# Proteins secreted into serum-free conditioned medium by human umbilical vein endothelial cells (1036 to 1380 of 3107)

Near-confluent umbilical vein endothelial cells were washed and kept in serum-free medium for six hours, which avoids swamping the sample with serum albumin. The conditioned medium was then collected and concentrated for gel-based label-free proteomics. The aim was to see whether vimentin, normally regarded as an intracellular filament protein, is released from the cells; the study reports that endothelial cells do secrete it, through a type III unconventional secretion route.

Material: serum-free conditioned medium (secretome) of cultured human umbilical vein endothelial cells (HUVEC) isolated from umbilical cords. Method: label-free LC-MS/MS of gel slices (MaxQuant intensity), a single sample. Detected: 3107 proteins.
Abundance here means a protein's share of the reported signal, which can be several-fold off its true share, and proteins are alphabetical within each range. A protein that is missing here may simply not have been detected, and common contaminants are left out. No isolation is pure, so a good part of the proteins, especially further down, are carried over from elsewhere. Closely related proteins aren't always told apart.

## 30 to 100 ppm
gene_name	protein	usual_location
AAK1	AP2-associated protein kinase 1	cell membrane and membrane
AASDHPPT	L-aminoadipate-semialdehyde dehydrogenase-phosphopantetheinyl transferase	cytoplasm and cytosol
ACADVL	Very long-chain specific acyl-CoA dehydrogenase, mitochondrial	mitochondrion
ACAT2	Acetyl-CoA acetyltransferase, cytosolic	cytoplasm and cytosol
ACSF2	Medium-chain acyl-CoA ligase ACSF2, mitochondrial	mitochondrion
ACTL6A	Actin-like protein 6A	nucleus
ACTR10	Actin-related protein 10	cytoplasm and cytoskeleton
ADA	Adenosine deaminase	cell membrane and cell junction
ADIPOQ	Adiponectin	secreted
AGL	Glycogen debranching enzyme	cytoplasm
AHNAK2	Protein AHNAK2	nucleus
AIDA	Axin interactor, dorsalization-associated protein	
ALDH16A1	Aldehyde dehydrogenase family 16 member A1	
ALDH7A1	Alpha-aminoadipic semialdehyde dehydrogenase	cytoplasm and cytosol
AMPD2	AMP deaminase 2	
ANG	Angiogenin	secreted and nucleus
ANGPTL4	Angiopoietin-related protein 4	secreted and extracellular space
ANXA7	Annexin A7	
AP3B1	AP-3 complex subunit beta-1	cytoplasmic vesicle and clathrin-coated vesicle membrane
AP3D1	AP-3 complex subunit delta-1	cytoplasm and Golgi
AP3M1	AP-3 complex subunit mu-1	Golgi and cytoplasmic vesicle membrane
APOE	Apolipoprotein E	secreted and extracellular space
ARSA	Arylsulfatase A	endoplasmic reticulum and lysosome
ATL3	Atlastin-3	endoplasmic reticulum
ATP1A1	Sodium/potassium-transporting ATPase subunit alpha-1	cell membrane and basolateral cell membrane
ATP6AP1	V-type proton ATPase subunit S1	endoplasmic reticulum and cytoplasmic vesicle
ATP6V1H	V-type proton ATPase subunit H	cytoplasmic vesicle and clathrin-coated vesicle membrane
ATRN	Attractin	cell membrane and secreted
BCAT2	Branched-chain-amino-acid aminotransferase, mitochondrial	mitochondrion
BLVRB	Flavin reductase (NADPH)	cytoplasm
BMP2	Bone morphogenetic protein 2	secreted
BMP6	Bone morphogenetic protein 6	secreted
BROX	BRO1 domain-containing protein BROX	nucleus
BSG	Basigin	melanosome and cell membrane
CAD	Multifunctional protein CAD	cytoplasm and nucleus
CANX	Calnexin	endoplasmic reticulum and mitochondrion
CASP7	Caspase-7	cytoplasm and cytosol
CAT	Catalase	peroxisome
CBFB	Core-binding factor subunit beta	nucleus
CCDC50	Coiled-coil domain-containing protein 50	cytoplasm
CCL2/CCL13	C-C motif chemokine 2	secreted
CFHR1	Complement factor H-related protein 1	secreted
CHID1	Chitinase domain-containing protein 1	secreted and lysosome
CHMP4B	Charged multivesicular body protein 4b	cytoplasm and cytosol
CIAPIN1	Anamorsin	cytoplasm and nucleus
CLSTN3	Calsyntenin-3	postsynaptic cell membrane and endoplasmic reticulum
CMBL	Carboxymethylenebutenolidase homolog	cytoplasm and cytosol
COPS7A	COP9 signalosome complex subunit 7a	cytoplasm and nucleus
CORO1A	Coronin-1A	cytoplasm and cytoskeleton
CPOX	Oxygen-dependent coproporphyrinogen-III oxidase, mitochondrial	mitochondrion
CPQ	Carboxypeptidase Q	endoplasmic reticulum and Golgi
CRKL	Crk-like protein	
CROCC	Rootletin	cytoplasm and cytoskeleton
CRTAP	Cartilage-associated protein	secreted and extracellular space
CSRP2	Cysteine and glycine-rich protein 2	nucleus
CSTF1	Cleavage stimulation factor subunit 1	nucleus
CTNND1	Catenin delta-1	cell junction and adherens junction
CUL3	Cullin-3	nucleus and Golgi
CUL5	Cullin-5	nucleus
CYFIP1	Cytoplasmic FMR1-interacting protein 1	cytoplasm and perinuclear region
CYTL1	Cytokine-like protein 1	secreted
CZIB	CXXC motif containing zinc binding protein	
DCHS1	Protocadherin-16	cell membrane
DCPS	m7GpppX diphosphatase	cytoplasm and nucleus
DCTD	Deoxycytidylate deaminase	
DCTN4	Dynactin subunit 4	cytoplasm and cytoskeleton
DDB2	DNA damage-binding protein 2	nucleus and chromosome
DDX5	Probable ATP-dependent RNA helicase DDX5	nucleus and nucleolus
DENR	Density-regulated protein	cytoplasm
DERA	Deoxyribose-phosphate aldolase	cytoplasm and cytoplasmic granule
DIABLO	Diablo IAP-binding mitochondrial protein	mitochondrion and cytoplasm
DIAPH1	Protein diaphanous homolog 1	cell membrane and cell projection
DNAJB4	DnaJ homolog subfamily B member 4	cytoplasm and cell membrane
DNPEP	Aspartyl aminopeptidase	cytoplasm
DSP	Desmoplakin	cell junction and desmosome
DTYMK	Thymidylate kinase	
DUT	Deoxyuridine 5'-triphosphate nucleotidohydrolase, mitochondrial	nucleus and mitochondrion
DYNC1LI2	Cytoplasmic dynein 1 light intermediate chain 2	cytoplasm and cytoskeleton
ECE1	Endothelin-converting enzyme 1	cell membrane
ECH1	Delta(3,5)-Delta(2,4)-dienoyl-CoA isomerase, mitochondrial	mitochondrion and peroxisome
EFNA1	Ephrin-A1	cell membrane and secreted
EHD4	EH domain-containing protein 4	early endosome membrane and recycling endosome membrane
EIF2B1	Translation initiation factor eIF2B subunit alpha	cytoplasm and cytosol
EPHA2	Ephrin type-A receptor 2	cell membrane and cell projection
ERAP1	Endoplasmic reticulum aminopeptidase 1	endoplasmic reticulum
ERP29	Endoplasmic reticulum resident protein 29	endoplasmic reticulum and melanosome
ETFB	Electron transfer flavoprotein subunit beta	mitochondrion
FAM3C	Protein FAM3C	secreted and cytoplasmic vesicle
FAM98A	Protein FAM98A	
FAT1	Protocadherin Fat 1	cell membrane and nucleus
FBLN2	Fibulin-2	secreted and extracellular space
GALNT10	Polypeptide N-acetylgalactosaminyltransferase 10	Golgi
GASK1B	Golgi-associated kinase 1B	Golgi
GATD3	Glutamine amidotransferase-like class 1 domain-containing protein 3, mitochondrial	mitochondrion
GCLM	Glutamate--cysteine ligase regulatory subunit	
GLB1	Beta-galactosidase	lysosome and cytoplasm
GMPS	GMP synthase [glutamine-hydrolyzing]	cytoplasm and cytosol
GNPNAT1	Glucosamine 6-phosphate N-acetyltransferase	Golgi and endosome membrane
GNPTG	N-acetylglucosamine-1-phosphotransferase subunit gamma	secreted and Golgi
GRHPR	Glyoxylate reductase/hydroxypyruvate reductase	
GSTM3	Glutathione S-transferase Mu 3	cytoplasm
H1-2/H1-4/H1-3	Histone H1.2	nucleus and chromosome
H2AC14/H2AC12/H2AJ/…	Histone H2A type 1-J	nucleus and chromosome
HADH	Hydroxyacyl-coenzyme A dehydrogenase, mitochondrial	mitochondrion
HAPLN3	Hyaluronan and proteoglycan link protein 3	secreted and extracellular space
HEBP2	Heme-binding protein 2	cytoplasm and mitochondrion
HGS	Hepatocyte growth factor-regulated tyrosine kinase substrate	cytoplasm and early endosome membrane
HLA-B	HLA class I histocompatibility antigen, B alpha chain	cell membrane and endoplasmic reticulum
HMOX2	Heme oxygenase 2	microsome membrane and endoplasmic reticulum
HNRNPM	Heterogeneous nuclear ribonucleoprotein M	nucleus and nucleolus
HNRNPUL2	Heterogeneous nuclear ribonucleoprotein U-like protein 2	nucleus
HRAS	GTPase HRas	cell membrane and Golgi
HSPE1	10 kDa heat shock protein, mitochondrial	mitochondrion
HSPE1-MOB4	10 kDa heat shock protein, mitochondrial	
IGF2R	Cation-independent mannose-6-phosphate receptor	Golgi and endosome membrane
IGFBP6	Insulin-like growth factor-binding protein 6	secreted
IPO4	Importin-4	cytoplasm and nucleus
IPO9	Importin-9	cytoplasm and nucleus
IRGQ	Immunity-related GTPase family Q protein	lysosome and cytoplasmic vesicle
IST1	IST1 homolog	cytoplasmic vesicle and cytoplasm
JAG1	Protein jagged-1	membrane and cell membrane
JPT1	Jupiter microtubule associated homolog 1	nucleus and cytoplasm
KLKB1	Plasma kallikrein	secreted
KPNA2	Importin subunit alpha-1	cytoplasm and nucleus
KPNA3	Importin subunit alpha-4	cytoplasm and nucleus
KYAT3	Kynurenine--oxoglutarate transaminase 3	
L3HYPDH	Trans-3-hydroxy-L-proline dehydratase	
LAMP2	Lysosome-associated membrane glycoprotein 2	lysosome and endosome membrane
LANCL1	Glutathione S-transferase LANCL1	cytoplasm and cell membrane
LANCL2	LanC-like protein 2	nucleus and cytoplasm
LIPA	Lysosomal acid lipase/cholesteryl ester hydrolase	lysosome
LRRC47	Leucine-rich repeat-containing protein 47	
LRRFIP1	Leucine-rich repeat flightless-interacting protein 1	nucleus and cytoplasm
LUZP1	Leucine zipper protein 1	cytoplasm and cytoskeleton
MAN2A1	Alpha-mannosidase 2	Golgi
MANBA	Beta-mannosidase	lysosome
MAP2K1	Dual specificity mitogen-activated protein kinase kinase 1	cytoplasm and cytoskeleton
MAPRE2	Microtubule-associated protein RP/EB family member 2	cytoplasm and cytoskeleton
MCTS1	Malignant T-cell-amplified sequence 1	cytoplasm
ME1	NADP-dependent malic enzyme	cytoplasm
MEMO1	Protein MEMO1	
METAP2	Methionine aminopeptidase 2	cytoplasm
METRNL	Meteorin-like protein	secreted
MGARP	Protein MGARP	mitochondrion
MIF	Macrophage migration inhibitory factor	secreted and cytoplasm
MINPP1	Multiple inositol polyphosphate phosphatase 1	endoplasmic reticulum and secreted
MMP14	Matrix metalloproteinase-14	cell membrane and melanosome
MOB1A/MOB1B	MOB kinase activator 1A	
MPST	3-mercaptopyruvate sulfurtransferase	cytoplasm and mitochondrion
MRTO4	mRNA turnover protein 4 homolog	nucleus and nucleolus
MSMP	Prostate-associated microseminoprotein	secreted
MYL1/MYL3	Myosin light chain 1/3, skeletal muscle isoform	
MYOF	Myoferlin	cell membrane and nucleus
NAE1	NEDD8-activating enzyme E1 regulatory subunit	cell membrane
NAGA	Alpha-N-acetylgalactosaminidase	lysosome
NCKAP1	Nck-associated protein 1	cell membrane and cell projection
NECAP2	Adaptin ear-binding coat-associated protein 2	cytoplasmic vesicle and clathrin-coated vesicle membrane
NHERF2	Na(+)/H(+) exchange regulatory cofactor NHE-RF2	endomembrane system and nucleus
NIT2	Omega-amidase NIT2	cytoplasm
NMT1	Glycylpeptide N-tetradecanoyltransferase 1	cytoplasm and cytosol
NOMO2/NOMO3/NOMO1	BOS complex subunit NOMO2	endoplasmic reticulum
NPEPL1	Probable aminopeptidase NPEPL1	
NSF	Vesicle-fusing ATPase	cytoplasm
NT5C2	Cytosolic purine 5'-nucleotidase	cytoplasm and cytosol
NT5E	5'-nucleotidase	cell membrane
NUDT2	Bis(5'-nucleosyl)-tetraphosphatase [asymmetrical]	
NUDT21	Cleavage and polyadenylation specificity factor subunit 5	nucleus and cytoplasm
NXN	Nucleoredoxin	cytoplasm and cytosol
OSBPL9	Oxysterol-binding protein-related protein 9	late endosome membrane and Golgi
P4HA1	Prolyl 4-hydroxylase subunit alpha-1	endoplasmic reticulum
PABPN1/BCL2L2	Polyadenylate-binding protein 2	nucleus and cytoplasm
PAPSS1	Bifunctional 3'-phosphoadenosine 5'-phosphosulfate synthase 1	
PARP1	Poly [ADP-ribose] polymerase 1	chromosome and nucleus
PAWR	PRKC apoptosis WT1 regulator protein	cytoplasm and nucleus
PBDC1	Protein PBDC1	
PDCD10	Programmed cell death protein 10	cytoplasm and Golgi
PDGFC	Platelet-derived growth factor C	cytoplasm and cytosol
PDLIM3	PDZ and LIM domain protein 3	cytoplasm and myofibril
PDLIM4	PDZ and LIM domain protein 4	cytoplasm and cytoskeleton
PEA15	Astrocytic phosphoprotein PEA-15	cytoplasm
PFDN5	Prefoldin subunit 5	nucleus and cytoplasm
PFKM	ATP-dependent 6-phosphofructokinase, muscle type	cytoplasm
PICALM	Phosphatidylinositol-binding clathrin assembly protein	cell membrane and membrane
PITHD1	PITH domain-containing protein 1	cytoplasm
PLAUR	Urokinase plasminogen activator surface receptor	cell membrane and cell projection
PLCG1	1-phosphatidylinositol 4,5-bisphosphate phosphodiesterase gamma-1	cell projection and lamellipodium
PML	Protein PML	nucleus and nucleoplasm
PNPO	Pyridoxine-5'-phosphate oxidase	
POFUT1	GDP-fucose protein O-fucosyltransferase 1	endoplasmic reticulum
POFUT2	GDP-fucose protein O-fucosyltransferase 2	endoplasmic reticulum and Golgi
PPIH	Peptidyl-prolyl cis-trans isomerase H	nucleus and cytoplasm
PPM1A	Protein phosphatase 1A	nucleus and cytoplasm
PPM1F	Protein phosphatase 1F	
PPP3CA	Protein phosphatase 3 catalytic subunit alpha	cytoplasm and cell membrane
PPP4C	Serine/threonine-protein phosphatase 4 catalytic subunit	cytoplasm and nucleus
PRMT5	Protein arginine N-methyltransferase 5	cytoplasm and nucleus
PSMB8	Proteasome subunit beta type-8	cytoplasm and nucleus
PSMD9	26S proteasome non-ATPase regulatory subunit 9	
PSPH	Phosphoserine phosphatase	cytoplasm and cytosol
PTGFRN	Prostaglandin F2 receptor negative regulator	endoplasmic reticulum and Golgi
PTK7	Inactive tyrosine-protein kinase 7	membrane and cell junction
PTPRK	Receptor-type tyrosine-protein phosphatase kappa	cell junction and adherens junction
PXN	Paxillin	cytoplasm and cytoskeleton
RABGGTB	Geranylgeranyl transferase type-2 subunit beta	
RBM3	RNA-binding protein 3	nucleus and cytoplasm
RCC1	Regulator of chromosome condensation	nucleus and chromosome
RECQL	ATP-dependent DNA helicase Q1	nucleus
RO60	RNA-binding protein RO60	cytoplasm
ROBO1	Roundabout homolog 1	cell membrane and cell projection
ROCK2	Rho-associated protein kinase 2	cytoplasm and cell membrane
RPL27	Large ribosomal subunit protein eL27	cytoplasm and cytosol
RPS10/RPS10P5	Small ribosomal subunit protein eS10	cytoplasm and nucleus
RPS11	Small ribosomal subunit protein uS17	cytoplasm and nucleus
RPS17	Small ribosomal subunit protein eS17	cytoplasm and nucleus
RPS18	Small ribosomal subunit protein uS13	cytoplasm
RPS21	Small ribosomal subunit protein eS21	cytoplasm and cytosol
RPS7	Small ribosomal subunit protein eS7	cytoplasm and cytoskeleton
RRP9	U3 small nucleolar RNA-interacting protein 2	nucleus and nucleolus
RTCA	RNA 3'-terminal phosphate cyclase	nucleus and nucleoplasm
RTRAF	RNA transcription, translation and transport factor protein	nucleus and cytoplasm
SARNP	SAP domain-containing ribonucleoprotein	nucleus
SCFD1	Sec1 family domain-containing protein 1	cytoplasm and endoplasmic reticulum
SEC24A	Protein transport protein Sec24A	cytoplasmic vesicle and copii-coated vesicle membrane
SEMA3A	Semaphorin-3A	secreted
SEMA3C	Semaphorin-3C	secreted
SEMA6B	Semaphorin-6B	cell membrane
SF3B2	Splicing factor 3B subunit 2	nucleus
SGSH	N-sulphoglucosamine sulphohydrolase	lysosome
SKIC8	Superkiller complex protein 8	nucleus and cytoplasm
SLC3A2	Amino acid transporter heavy chain SLC3A2	apical cell membrane and cell membrane
SNAP23	Synaptosomal-associated protein 23	cell membrane and synapse
SNRNP40	U5 small nuclear ribonucleoprotein 40 kDa protein	nucleus
SNRPA1	U2 small nuclear ribonucleoprotein A'	nucleus
SNRPB/SNRPN	Small nuclear ribonucleoprotein-associated proteins B and B'	cytoplasm and cytosol
SNRPD3	Small nuclear ribonucleoprotein Sm D3	cytoplasm and cytosol
SNX2	Sorting nexin-2	early endosome membrane and cell projection
SNX3	Sorting nexin-3	early endosome and cytoplasmic vesicle
SORD	Sorbitol dehydrogenase	mitochondrion and cell projection
SRSF3	Serine/arginine-rich splicing factor 3	nucleus and cytoplasm
SRSF6	Serine/arginine-rich splicing factor 6	nucleus
SSRP1	FACT complex subunit SSRP1	nucleus and nucleolus
STAU1	Double-stranded RNA-binding protein Staufen homolog 1	cytoplasm and rough endoplasmic reticulum
STK24	Serine/threonine-protein kinase 24	cytoplasm and nucleus
STOM	Stomatin	cell membrane and cytoplasm
STX7	Syntaxin-7	early endosome membrane
STXBP2	Syntaxin-binding protein 2	
SUB1	Activated RNA polymerase II transcriptional coactivator p15	nucleus
SUCLG2	Succinate--CoA ligase [GDP-forming] subunit beta, mitochondrial	mitochondrion
SULT1B1	Sulfotransferase 1B1	cytoplasm
SUPT16H	FACT complex subunit SPT16	nucleus and chromosome
SYNE1	Nesprin-1	nucleus and cytoplasm
TBL1XR1	F-box-like/WD repeat-containing protein TBL1XR1	nucleus
THUMPD1	THUMP domain-containing protein 1	
TJP2	Tight junction protein 2	cell junction and adherens junction
TMEM132A	Transmembrane protein 132A	Golgi and endoplasmic reticulum
TNPO3	Transportin-3	nucleus and cytoplasm
TOR1B	Torsin-1B	endoplasmic reticulum and nucleus
TRIM28	Transcription intermediary factor 1-beta	nucleus
TSNAX	Translin-associated protein X	cytoplasm and perinuclear region
TTC38	Tetratricopeptide repeat protein 38	
TXN	Thioredoxin	nucleus and cytoplasm
TXNDC9	Thioredoxin domain-containing protein 9	cytoplasm and nucleus
UBA3	NEDD8-activating enzyme E1 catalytic subunit	
UBLCP1	Ubiquitin-like domain-containing CTD phosphatase 1	nucleus
UBQLN1	Ubiquilin-1	cytoplasm and nucleus
UBR4	E3 ubiquitin-protein ligase UBR4	cytoplasm and cytoskeleton
USP5	Ubiquitin carboxyl-terminal hydrolase 5	cytoplasm and stress granule
USP7	Ubiquitin carboxyl-terminal hydrolase 7	nucleus and cytoplasm
USP9X	Ubiquitin carboxyl-terminal hydrolase 9X	cytoplasm and cytosol
UTRN	Utrophin	postsynaptic cell membrane and cytoplasm
VAPB	Vesicle-associated membrane protein-associated protein B/C	endoplasmic reticulum
VASN	Vasorin	membrane and secreted
VDAC2	Non-selective voltage-gated ion channel VDAC2	mitochondrion and membrane
VTA1	Vacuolar protein sorting-associated protein VTA1 homolog	cytoplasm and endosome membrane
YARS1	Tyrosine--tRNA ligase, cytoplasmic	cytoplasm and nucleus

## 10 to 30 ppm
gene_name	name	usual_location
ABHD14B	Putative protein-lysine deacylase ABHD14B	cytoplasm and nucleus
ADAMTSL1	ADAMTS-like protein 1	secreted and extracellular space
ADGRG6	Adhesion G-protein coupled receptor G6	cell membrane
AGO2	Protein argonaute-2	cytoplasm and p-body
AIMP2	Aminoacyl tRNA synthase complex-interacting multifunctional protein 2	cytoplasm and cytosol
ALYREF	THO complex subunit 4	nucleus and cytoplasm
ARF4	ADP-ribosylation factor 4	Golgi and membrane
ATXN10	Ataxin-10	cytoplasm and perinuclear region
BCCIP	BRCA2 and CDKN1A-interacting protein	nucleus and cytoplasm
C11orf54	Ester hydrolase C11orf54	nucleus and cytoplasm
C1QBP	Complement component 1 Q subcomponent-binding protein, mitochondrial	mitochondrion and nucleus
CADM3	Cell adhesion molecule 3	cell membrane and cell junction
CD63	CD63 antigen	cell membrane and lysosome
CPNE1	Copine-1	nucleus and cytoplasm
CPSF6	Cleavage and polyadenylation specificity factor subunit 6	nucleus and nucleoplasm
CRAT	Carnitine O-acetyltransferase	endoplasmic reticulum and peroxisome
DCN	Decorin	secreted and extracellular space
DDX19A/DDX19B	ATP-dependent RNA helicase DDX19A	cytoplasm and nucleus
DDX42	ATP-dependent RNA helicase DDX42	cytoplasm and nucleus
DOCK6	Dedicator of cytokinesis protein 6	cytoplasm and perinuclear region
DUSP23	Dual specificity protein phosphatase 23	cytoplasm and cytosol
EXOC7	Exocyst complex component 7	cytoplasm and cytosol
FAHD1	Oxaloacetate tautomerase FAHD1, mitochondrial	mitochondrion and cytoplasm
FLII	Protein flightless-1 homolog	nucleus and cytoplasm
GALNT7	N-acetylgalactosaminyltransferase 7	Golgi
GET3	ATPase GET3	cytoplasm and endoplasmic reticulum
GIMAP4	GTPase IMAP family member 4	cytoplasm and cytosol
GNPDA2	Glucosamine-6-phosphate deaminase 2	cytoplasm
GUK1	Guanylate kinase	photoreceptor inner segment and cytoplasm
IL6ST	Interleukin-6 receptor subunit beta	cell membrane and secreted
IRAK4	Interleukin-1 receptor-associated kinase 4	cytoplasm
JAM3	Junctional adhesion molecule C	cell membrane and cell junction
LYPLAL1	Lysophospholipase-like protein 1	cytoplasm and cytosol
MAP1S	Microtubule-associated protein 1S	nucleus and cytoplasm
MTREX	Exosome RNA helicase MTR4	nucleus and nucleoplasm
NAA10	N-alpha-acetyltransferase 10	cytoplasm and nucleus
NADSYN1	Glutamine-dependent NAD(+) synthetase	
NAGLU	Alpha-N-acetylglucosaminidase	lysosome
NAXE	NAD(P)H-hydrate epimerase	mitochondrion and secreted
NEXN	Nexilin	cytoplasm and cytoskeleton
OSBPL11	Oxysterol-binding protein-related protein 11	late endosome membrane and Golgi
PABPC4	Polyadenylate-binding protein 4	cytoplasm
PAFAH1B2	Platelet-activating factor acetylhydrolase IB subunit alpha2	cytoplasm
PCDH7	Protocadherin-7	cell membrane
PDGFRL	Platelet-derived growth factor receptor-like protein	secreted
PLAT	Tissue-type plasminogen activator	secreted and extracellular space
PLCB3	1-phosphatidylinositol 4,5-bisphosphate phosphodiesterase beta-3	cytoplasm and membrane
PLPBP	Pyridoxal phosphate homeostasis protein	
PLXND1	Plexin-D1	cell membrane and cell projection
PPID	Peptidyl-prolyl cis-trans isomerase D	cytoplasm and nucleus
PPP2R5D	Serine/threonine-protein phosphatase 2A 56 kDa regulatory subunit delta isoform	cytoplasm and nucleus
RAD17	Cell cycle checkpoint protein RAD17	nucleus and chromosome
RPL17	Large ribosomal subunit protein uL22	cytoplasm
RPS15	Small ribosomal subunit protein uS19	cytoplasm
RPS28	Small ribosomal subunit protein eS28	cytoplasm and cytosol
RRM1	Ribonucleoside-diphosphate reductase large subunit	cytoplasm
S100A13	Protein S100-A13	cytoplasm and secreted
SDHA	Succinate dehydrogenase [ubiquinone] flavoprotein subunit, mitochondrial	mitochondrion
SF3B1	Splicing factor 3B subunit 1	nucleus
SIAE	Sialate O-acetylesterase	lysosome and cytoplasm
SMOC1	SPARC-related modular calcium-binding protein 1	secreted and extracellular space
SMPD1	Sphingomyelin phosphodiesterase	lysosome and lipid droplet
SRSF2	Serine/arginine-rich splicing factor 2	nucleus and nucleoplasm
SUMO1	Small ubiquitin-related modifier 1	nucleus and cytoplasm
TATDN1	Deoxyribonuclease TATDN1	nucleus
TMPO	Lamina-associated polypeptide 2, isoform alpha	nucleus and chromosome
UBA6	Ubiquitin-like modifier-activating enzyme 6	
UFC1	Ubiquitin-fold modifier-conjugating enzyme 1	
UNC45A	Protein unc-45 homolog A	cytoplasm and perinuclear region
VPS26B	Vacuolar protein sorting-associated protein 26B	cytoplasm and membrane